Mismatch repair endonuclease PMS2 (PMS2), Homo sapiens

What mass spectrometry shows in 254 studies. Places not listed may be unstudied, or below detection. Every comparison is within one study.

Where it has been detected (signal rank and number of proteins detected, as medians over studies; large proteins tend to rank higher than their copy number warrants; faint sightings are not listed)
- MelJuSo cells — rank 880 of 6700 (1 study)
- RC-K8 cells — rank 1200 of 7800 (1 study)
- OCI-Ly1 cells — rank 1900 of 7900 (1 study)
- SK-BR-3 cells — rank 1800 of 5600 (1 study)
- renal proximal tubular epithelial cells (Homo sapiens with BK polyomavirus) — rank 2100 of 7500 (1 study)
- renal proximal tubular epithelial cells — rank 2200 of 7500 (1 study)
- MEL202 R625G-DEG cells — rank 2300 of 7900 (1 study)
- iPSC-derived midbrain progenitor cells — rank 2200 of 6700 (1 study)
- NCI-H1568 cells — rank 2500 of 7200 (1 study)
- embryonic stem cells — rank 2800 of 9300 (2 studies, 2600 to 3100)
- Ramos cells — rank 2500 of 6700 (2 studies, 1700 to 3300)
- cervical squamous cell carcinoma cells — rank 2500 of 6300 (1 study)
- HL-60 cells — rank 2100 of 4800 (2 studies, 1900 to 2400)
- T47D cells — rank 2400 of 5600 (3 studies, 1800 to 3300)
- embryoid bodies — rank 2700 of 7200 (1 study)
- fibroblasts (Homo sapiens with Human betaherpesvirus 5) — rank 2700 of 6900 (1 study)
- LNCaP AI cells — rank 2700 of 6700 (1 study)
- MDA-MB-231-LM2 cells — rank 2400 of 5600 (1 study)
- PANC-1 cells — rank 2800 of 7200 (4 studies, 1600 to 4300)
- JJN-3 cells — rank 3100 of 8400 (1 study)
- HMy2.C1R cells — rank 3000 of 7700 (1 study)
- Huh7 cells — rank 3400 of 10000 (2 studies, 950 to 5900)
- A549 cells (Homo sapiens with Simian adenovirus Y25 with Severe acute respiratory syndrome coronavirus 2) — rank 2700 of 6400 (1 study)
- urothelial cells — rank 2900 of 7500 (1 study)
- cultured breast cell line — rank 2900 of 6900 (1 study)
- T-ALL cells — rank 3000 of 7500 (1 study)
- U2OS cells — rank 2800 of 6700 (11 studies, middle half 2100 to 3400)
- JeKo-1 cells — rank 2600 of 5500 (1 study)
- urothelial cells (Homo sapiens with BK polyomavirus) — rank 3100 of 7500 (1 study)
- 22Rv1 cells — rank 2800 of 6300 (4 studies, 2400 to 3300)
- prostate tumor orthograft (Homo sapiens with Mus musculus) — rank 1900 of 3000 (1 study)
- SK-N-BE(2) cells — rank 3100 of 7600 (1 study)
- SUM159PT cells — rank 2900 of 6400 (3 studies, 2400 to 4000)
- NCI-H660 cells — rank 3600 of 9500 (1 study)
- SW1990 cells — rank 3100 of 7000 (1 study)
- KYSE-270 cells — rank 3400 of 8300 (1 study)
- melanoma cells — rank 3200 of 7400 (1 study)
- ERα-CALUX cells — rank 2600 of 4700 (1 study)
- MDA-MB-468 cells — rank 3400 of 8200 (2 studies, 2400 to 4500)
- KCNR cells — rank 3600 of 8700 (1 study)
- LNCaP cells — rank 3100 of 6300 (5 studies, 2300 to 3800)
- EBC-1 cells — rank 3200 of 7100 (1 study)
- MAST109 cells — rank 3600 of 8700 (1 study)
- KBM-7 cells — rank 3400 of 7500 (1 study)
- Mast97 cells — rank 3700 of 8700 (1 study)
- medulloblastoma — rank 3500 of 7700 (2 studies, 2500 to 4400)
- LP-1 cells — rank 3600 of 8100 (1 study)
- RPMI-8226 cells — rank 3100 of 6200 (2 studies, 3000 to 3200)
- SH-SY5Y cells — rank 3600 of 8000 (10 studies, middle half 3200 to 3700)
- CD34+ hematopoietic stem/progenitor cells — rank 3400 of 7000 (1 study)
- AML cells — rank 2900 of 5200 (2 studies, 2900 to 3000)
- lymphoma cell lines — rank 3900 of 9100 (1 study)
- A375 cells — rank 3700 of 8000 (5 studies, 3200 to 4000)
- Jurkat cells — rank 3400 of 6700 (8 studies, middle half 2800 to 3800)
- MCF-7 cells — rank 3700 of 7800 (9 studies, middle half 3300 to 4300)
- K562 cells — rank 3500 of 7100 (11 studies, middle half 2100 to 4400)
- K029A cells — rank 3400 of 6600 (1 study)
- MOLM-13 cells — rank 3400 of 6600 (2 studies, 2100 to 4700)
- prostate cancer cells — rank 3900 of 8400 (2 studies, 3700 to 4100)
- A549-ACE2 cells — rank 3400 of 6300 (1 study)
- BE(2)-C cells — rank 3200 of 5400 (2 studies, 1300 to 5000)
- HCCLM3 cells — rank 3300 of 5800 (1 study)
- A549-ACE2 cells (Homo sapiens with Severe acute respiratory syndrome coronavirus 2) — rank 3400 of 6300 (1 study)
- cholangiocytes — rank 3800 of 7500 (1 study)
- VCaP cells — rank 3700 of 7100 (1 study)
- MCF7 and T47D cells — rank 3800 of 7400 (1 study)
- SCC13 cells — rank 3000 of 4400 (1 study)
- BT-549 cells — rank 3900 of 7500 (1 study)
- U937 cells — rank 3700 of 6800 (2 studies, 3700 to 3800)
- MIA PaCa-2 cells — rank 3500 of 6100 (1 study)
- SK-MEL-28 cells — rank 4700 of 11000 (1 study)
- A549 cells — rank 3900 of 7300 (13 studies, middle half 3300 to 4500)
- NALM-6 cells — rank 4200 of 8100 (1 study)
- MM.1S cells — rank 4300 of 8300 (1 study)
- MFM223 and MDA-MB-231 cells — rank 3900 of 6900 (1 study)
- A549 cells (Homo sapiens with Influenza A virus) — rank 4400 of 8800 (2 studies, 3500 to 5400)
- MV4-11 cells — rank 4100 of 7400 (3 studies, 3500 to 4400)
- OVCAR-8 cells — rank 3900 of 6600 (1 study)
- trophectoderm-like cells — rank 4400 of 8600 (1 study)
- HT-1080 cells — rank 4400 of 8500 (2 studies, 3800 to 5100)
- mobilized peripheral blood CD34+ cells — rank 4400 of 8300 (1 study)
- OCI-AML2 cells — rank 3500 of 5200 (2 studies, 2900 to 4100)
- BT-20 cells — rank 4400 of 8100 (1 study)
- BT-474 cells — rank 3800 of 6100 (3 studies, 2100 to 4700)
- foreskin fibroblasts — rank 4100 of 7200 (1 study)
- T cells — rank 3400 of 4900 (2 studies, 3100 to 3800)
- LM3 cells — rank 3600 of 5300 (1 study)
- fibroblasts — rank 4100 of 7000 (2 studies, 3400 to 4800)
- iPSC-derived neuronal cells — rank 4300 of 7600 (1 study)
- induced pluripotent stem cells — rank 4300 of 7600 (6 studies, 3000 to 4900)
- NCI-H292 cells — rank 3800 of 6000 (1 study)
- DLD-1 cells — rank 4700 of 9300 (2 studies, 4500 to 5000)
- medulloblastoma tumor — rank 4500 of 8300 (1 study)
- GAMG cells — rank 4300 of 7400 (1 study)
- T24 cells — rank 4400 of 7700 (2 studies, 3700 to 5100)
- OPM-2 cells — rank 4500 of 8100 (1 study)
- THP-1 cells — rank 4000 of 6300 (4 studies, 2800 to 4100)
- HUVEC — rank 4400 of 7700 (2 studies, 3900 to 4900)
- NCI-H929 cells — rank 4600 of 8500 (1 study)
- HFFF-TERT fibroblasts (Homo sapiens with Human betaherpesvirus 5) — rank 4500 of 7800 (1 study)
- HaCaT cells (Homo sapiens with Human alphaherpesvirus 1) — rank 3800 of 5800 (1 study)
- NB4 cells — rank 3900 of 6000 (1 study)
- HepG2 cells — rank 4600 of 8200 (5 studies, 3500 to 5400)
- OCI-AML3 cells — rank 4000 of 6000 (1 study)
- HaCaT cells — rank 4700 of 8400 (3 studies, 3800 to 4700)
- EA.hy926 cells — rank 4500 of 7900 (2 studies, 4500 to 4600)
- skin tumor — rank 4100 of 6500 (1 study)
- HEK293 cells — rank 4600 of 7900 (6 studies, 2400 to 5500)
- WM239A cells — rank 4400 of 7200 (1 study)
- neural progenitor cells — rank 4500 of 7500 (2 studies, 4400 to 4600)
- peripheral blood mononuclear cells — rank 4000 of 5900 (1 study)
- kidney tubulointerstitium — rank 4300 of 6800 (1 study)
- HAP1 cells — rank 4400 of 7200 (7 studies, 3100 to 4900)
- GP2d cells — rank 4300 of 6700 (1 study)
- U1 cells (Homo sapiens with Human immunodeficiency virus 1) — rank 4200 of 6400 (1 study)
- MCF10A cells — rank 4500 of 7400 (3 studies, 2300 to 4800)
- induced neurons — rank 4700 of 8100 (2 studies, 3700 to 5700)
- HFFF-TERT fibroblasts — rank 4400 of 7000 (1 study)
- PC-3 cells — rank 4600 of 7700 (2 studies, 3400 to 5800)
- Mono-Mac-6 cells — rank 4000 of 6000 (1 study)
- hESC-derived organoids — rank 4400 of 7200 (1 study)
- KG-1 cells — rank 4100 of 6000 (1 study)
- HFFF-TERT fibroblasts (Homo sapiens with Vaccinia virus) — rank 4500 of 7200 (1 study)
- mesangial cells — rank 4400 of 6800 (1 study)
- brain — rank 4200 of 6300 (1 study)
- HFFF-TERT fibroblasts (Homo sapiens with human cytomegalovirus) — rank 4000 of 5800 (1 study)
- prostate cancer organoids — rank 4500 of 7100 (1 study)
- lentoid bodies — rank 5000 of 8700 (1 study)
- cultured cancer cells — rank 4900 of 8300 (1 study)
- Kasumi-1 cells — rank 4100 of 5900 (1 study)
- pancreatic cancer cells — rank 4300 of 6300 (1 study)
- SW480 cells — rank 5000 of 8500 (3 studies, 3600 to 5200)
- Caco-2 cells — rank 4600 of 7400 (1 study)
- SU.86.86 cells — rank 4800 of 7900 (1 study)
- TIG-3 cells — rank 4400 of 6700 (1 study)
- MDA-MB-231 cells — rank 5000 of 8500 (6 studies, 2400 to 6300)
- iPSC-derived endothelial cells — rank 4500 of 6700 (1 study)
- Calu-3 cells — rank 4700 of 7400 (2 studies, 4500 to 4900)
- 1321N1 cells — rank 5700 of 11000 (1 study)
- T-REx-293 cells — rank 5200 of 8900 (1 study)
- HCT116 cells — rank 5500 of 9900 (2 studies, 5100 to 5900)
- A-498 cells — rank 4800 of 7400 (1 study)
- Caco-2 cells (Homo sapiens with Severe acute respiratory syndrome coronavirus 2) — rank 4800 of 7400 (1 study)
- cancer cell lines — rank 4500 of 6600 (1 study)
- endothelial colony forming cells — rank 5100 of 8300 (1 study)
- fibroblasts (Homo sapiens with Murine respirovirus) — rank 4800 of 7300 (1 study)
- SW620 cells — rank 4600 of 6800 (2 studies, 4500 to 4700)
- iPSC-derived cardiomyocytes — rank 5900 of 11000 (1 study)
- ARPE-19 cells — rank 5200 of 8300 (1 study)
- glioblastoma cells — rank 5300 of 8700 (2 studies, 3800 to 6900)
- SaOS-2 cells — rank 4800 of 7000 (1 study)
- Calu-3 cells (Homo sapiens with Severe acute respiratory syndrome coronavirus 2) — rank 5000 of 7400 (3 studies, 4500 to 5000)
- Flp-In 293 cells — rank 5100 of 7700 (1 study)
- leukemic stem/progenitor cells — rank 5100 of 7800 (1 study)
- cerebral organoids — rank 4900 of 7200 (2 studies, 4700 to 5200)
- Flp-In T-REx 293 cells — rank 5400 of 8300 (1 study)
- LM2 cells — rank 5000 of 7400 (1 study)
- LS1034 cells — rank 5300 of 7900 (1 study)
- HMC3 cells — rank 5400 of 8200 (1 study)
- HT-29 cells — rank 5800 of 9400 (2 studies, 5400 to 6200)
- NCI-H2030 cells — rank 5300 of 7900 (1 study)
- MD55A3 cells — rank 5300 of 7700 (1 study)
- ovarian tumor — rank 5500 of 8100 (2 studies, 5100 to 6000)
- Merkel cell carcinoma xenograft tumor (Homo sapiens with Mus musculus) — rank 6600 of 11000 (1 study)
- LS180 cells — rank 7000 of 11000 (1 study)

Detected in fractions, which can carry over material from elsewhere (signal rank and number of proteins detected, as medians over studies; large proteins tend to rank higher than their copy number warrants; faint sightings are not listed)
- angular gyrus, sarkosyl-insoluble fraction — rank 2200 of 7500 (1 study)

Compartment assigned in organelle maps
- nucleus — U2OS cells, NCI-H1975 cells, NCI-H2009 cells, NCI-H727 cells

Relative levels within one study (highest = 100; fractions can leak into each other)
- biliary tract cancer cell lines 100, soft tissue cancer cell lines 73, skin cancer cell lines 71, esophagus cancer cell lines 69, down to endometrium cancer cell lines 25
- SK-BR-3 cells 100, HCC70 cells 84, MCF7 cells 73, LCC2 cells 70, down to HCC1569 cells 28
- T47D cells 100, MCF7 cells 57, HCC1419 cells 50, MDA-MB-157 cells 48, down to CAL-51 cells 22
- embryoid bodies 100, induced pluripotent stem cells 91, foreskin fibroblasts 54
- PEER cells 100, MOLT-14 cells 88, A3 cells 83, MOLT-13 cells 79, down to CCRF-CEM cells 16
- KYSE-270 cells 100, SU.86.86 cells 37, COR-L24 cells 20
- U2OS cells 100, RPE1 cells 47, HEK293T cells 10, HCT116 cells 10
- PANC-1 cells 100, SW1990 cells 56, MIA PaCa-2 cells 38, AsPC-1 cells 18, down to HPAC cells 8

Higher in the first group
- 22Rv1 prostate cancer cells vs benign RWPE-1 cells, both in MEM [human 22Rv1 prostate cancer cells vs human RWPE-1 benign prostate epithelial cells]: 4-fold (n=3)
- EBV infection (4 days) vs uninfected [primary B cells isolated from human peripheral blood and cultured]: 1.5-fold (n=3)
- EBV infection (7 days) vs uninfected [primary B cells isolated from human peripheral blood and cultured]: 1.6-fold (n=3)
- EBV infection (14 days) vs uninfected [primary B cells isolated from human peripheral blood and cultured]: 1.4-fold (n=3)
- day 4 vs day 0 of neuronal differentiation [H9 human embryonic stem cells differentiating into induced neurons by NGN2 induction]: 1.3-fold (n=2)
- iPSC 201B7 vs parental dermal fibroblasts [human induced pluripotent stem cells 201B7 vs human dermal fibroblasts HDF1388 in culture]: 2.4-fold (n=3)
- LNCaP prostate cancer cells vs benign RWPE-1 cells, both in MEM [human LNCaP prostate cancer cells vs human RWPE-1 benign prostate epithelial cells]: 3.5-fold (n=3)
- radioresistant vs parental (radiosensitive) [human MDA-MB-231 triple-negative breast cancer cells]: 1.9-fold (n=3)
- 5 uM brequinar (7 days) vs DMSO [human PaTu-8902 pancreatic cancer cells]: 1.5-fold (n=3)
- Sertoli cell only syndrome vs obstructive azoospermia with normal spermatogenesis [formalin-fixed paraffin-embedded testis biopsies from men with azoospermia]: 9-fold (n=9)
- olaparib vs DMSO, both ARH3 knockout with 90 min H2O2 [chromatin fraction of human U2OS ARH3 knockout cells]: 2.2-fold (n=4)

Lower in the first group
- CR-1-31-B (10 nM, 36 h) vs DMSO [human A375 melanoma cells]: 1.6-fold (n=4)
- bleomycin (60 ug/mL, 72 h) vs DMSO control [human A549 lung adenocarcinoma cells]: 1.7-fold (n=5)
- KRAS G13D vs wild-type KRAS expression [human HEK293 Flp-In T-REx cells with tetracycline-induced KRAS-APEX2 fusion]: 1.6-fold (n=3)
- narciclasine (24 h) vs DMSO [human HMC3 microglial cells]: quantified only in DMSO control (n=3)
- replicative senescent vs proliferative [total lysate of human IMR90 lung fibroblasts]: 1.6-fold (n=4)
- Inflachromene (5 days) vs untreated [proliferative early-passage human IMR90 lung fibroblasts]: 2.3-fold (n=3)
- serum starvation (0.01% FBS, 1 day) vs complete medium [proliferative early-passage human IMR90 lung fibroblasts]: 1.9-fold (n=3)
- day 7 of neuronal differentiation vs undifferentiated iPSCs [human KOLF2.1J iPSCs differentiated into neurons in culture]: 2-fold (n=5)
- day 10 of neuronal differentiation vs undifferentiated iPSCs [human KOLF2.1J iPSCs differentiated into neurons in culture]: 2-fold (n=5)
- day 14 of neuronal differentiation vs undifferentiated iPSCs [human KOLF2.1J iPSCs differentiated into neurons in culture]: 2.1-fold (n=5)
- day 21 of neuronal differentiation vs undifferentiated iPSCs [human KOLF2.1J iPSCs differentiated into neurons in culture]: 1.9-fold (n=5)
- day 28 of neuronal differentiation vs undifferentiated iPSCs [human KOLF2.1J iPSCs differentiated into neurons in culture]: 2.4-fold (n=5)
- day 7 of differentiation vs day 0 iPSCs [human Ff-I01 iPSCs differentiated into hepatocyte-like cells in 2D culture]: 1.5-fold (n=3)
- day 9 of differentiation vs day 0 iPSCs [human Ff-I01 iPSCs differentiated into hepatocyte-like cells in 2D culture]: 1.5-fold (n=3)
- heat shock (2 h recovery) vs mock shock [NP-40-soluble proteins of human K562 cells]: 2.2-fold (n=3)
- 10 nM R1881 vs ethanol vehicle [human LNCaP cells grown in charcoal-stripped serum medium]: 1.8-fold (n=3)
- co-culture with neural progenitor cells vs spheroids alone [human MCF-7 breast cancer cells FACS-sorted from 3D spheroids]: 1.3-fold (n=4)
- tamoxifen-resistant (TAMR) cells with 4-hydroxytamoxifen vs parental cells in normal medium [human MCF7 breast cancer cells]: 1.5-fold (n=3)
- day 59 duct-like organoids vs day 13 pancreatic progenitors [pancreatic cells differentiated in vitro from human embryonic stem cell line HUES8]: 1.3-fold (n=3)
- day 8 vs day 0 of neuronal induction, 2D culture [human ReNcell neural stem cells differentiated into neurons]: 1.3-fold (n=2)
- day 18 vs day 0 of neuronal induction, 2D culture [human ReNcell neural stem cells differentiated into neurons]: 1.5-fold (n=2)
- retinoic acid in 10% FBS for 6 days vs undifferentiated [human SH-SY5Y neuroblastoma cells]: 2-fold (n=3)
- retinoic acid then retinoic acid plus TPA in 10% FBS for 6 days vs undifferentiated [human SH-SY5Y neuroblastoma cells]: 1.7-fold (n=3)
- DON plus prostratin vs untreated [human U937 promonocytic cells]: 1.3-fold (n=3)
- 1 nM R1881 for 28 h vs DMSO [human VCaP prostate cancer cells after 2 days in hormone-deprived medium]: 1.5-fold (n=3)

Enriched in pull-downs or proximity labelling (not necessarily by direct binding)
- BirA*-TLK2 pull-down vs BirA* alone [streptavidin pull-downs of biotinylated proteins from human AD-293 cells transiently expressing BirA* fusions, grown with biotin]: 3.4-fold (n=9)
- BirA*-METTL3 (N-terminal) pull-down vs NLS-BirA* [streptavidin BioID pull-downs from human HEK293 T-REx Flp-In cells]: 2.2-fold (n=4)
- eGFP-FAN1 pull-down vs parental cells without GFP-FAN1 [GFP-Trap pull-downs from nuclear-enriched extracts of human HEK293 Flp-In T-REx cells]: quantified only in eGFP-FAN1 bait (n=4)
- ARNTL pull-down vs IgG, cells in FBS [RIME pull-downs from human LNCaP prostate cancer cells]: 2.7-fold (n=4)
- ARNTL pull-down vs IgG, cells treated with enzalutamide for 48 h [RIME pull-downs from human LNCaP prostate cancer cells]: 2.6-fold (n=4)
- YFP-PML pull-down vs wild-type control pull-down, both treated with 1 uM arsenic for 2 h [anti-GFP nanobody pull-downs from nuclear extracts of human U2OS cells]: quantified only in YFP-PML arsenic (n=4)

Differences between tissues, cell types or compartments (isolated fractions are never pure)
- fibroblasts vs iPSCs [Homo sapiens]: 1.6-fold lower (n=3)
- nuclear fraction vs cytoplasmic fraction [Homo sapiens HEK293F cells]: 2.6-fold higher (n=4)

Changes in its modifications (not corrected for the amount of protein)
- S403 phosphorylation (P54278): vvDD-IL2 vaccinia virus infection vs mock [human PANC-1 pancreatic carcinoma cells]: 1.7-fold lower (n=4)
- S403 phosphorylation (P54278): LB-100 (4 µM, 12 h) vs untreated [human SW-480 colorectal adenocarcinoma cells]: 2.1-fold higher (n=4)
- S405 phosphorylation (P54278): DYRK1A(WT)-SFB overexpression vs parental [human RPE-1 retinal pigment epithelial cells]: 2.3-fold lower (n=4)
- S405 phosphorylation (P54278): kinase-dead DYRK1A(K188R)-SFB vs wild-type DYRK1A-SFB overexpression [human RPE-1 retinal pigment epithelial cells]: 2.3-fold higher (n=4)
- S436 phosphorylation (P54278): 4 days vs 0 min of differentiation [human pluripotent stem cells differentiating into cerebral organoids]: 1.7-fold higher (n=4)
- S436 phosphorylation (P54278): 8 days vs 0 min of differentiation [human pluripotent stem cells differentiating into cerebral organoids]: 1.5-fold higher (n=4)
- S445 phosphorylation (P54278): vvDD-IL2 vaccinia virus infection vs mock [human PANC-1 pancreatic carcinoma cells]: 1.4-fold lower (n=4)
- S445 phosphorylation (P54278): DYRK1A(WT)-SFB overexpression vs parental [human RPE-1 retinal pigment epithelial cells]: 1.4-fold lower (n=4)
- S523 phosphorylation (P54278): 10% serum (10 min) vs untreated [human HaCaT cells]: 34-fold lower (n=4)
- S603 phosphorylation (P54278): ionizing irradiation vs untreated, urea lysis [human U2OS osteosarcoma cells]: 6.9-fold higher (n=3)
- S603 phosphorylation (P54278): ionizing irradiation vs untreated, RNA-Bee lysis [human U2OS osteosarcoma cells]: 8.1-fold higher (n=3)
- T285 phosphorylation (P54278): copanlisib (24 h) vs vehicle control (24 h) [human pancreatic ductal adenocarcinoma cells]: 2.4-fold higher (n=3)
- T285 phosphorylation (P54278): copanlisib plus subasumstat (24 h) vs vehicle control (24 h) [human pancreatic ductal adenocarcinoma cells]: 2.2-fold higher (n=3)
- T573 phosphorylation (P54278): 30 min anti-IgM stimulation vs unstimulated, both with DMSO solvent [human BL-2 Burkitt lymphoma cells]: 3.2-fold lower (n=2)
- Y519 phosphorylation (P54278): 10% serum (10 min) vs untreated [human HaCaT cells]: 66-fold higher (n=4)